# orf19.4947 (DUF4149 domain-containing protein), Candida albicans [A0A1D8PFM0]

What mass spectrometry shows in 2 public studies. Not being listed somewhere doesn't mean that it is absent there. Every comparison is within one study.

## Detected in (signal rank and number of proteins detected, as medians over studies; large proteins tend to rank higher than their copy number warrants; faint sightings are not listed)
- bone marrow-derived macrophages (Mus musculus with Candida albicans) — #2200 of 9300 (1 study)
- cultured cells — #1900 of 3300 (1 study)

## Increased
- YNB-NAG vs YNB minimal medium — Candida albicans SC5314 cells — 3.3-fold (n=4)
- Lee medium vs YNB minimal medium — Candida albicans SC5314 cells — 2.9-fold (n=4)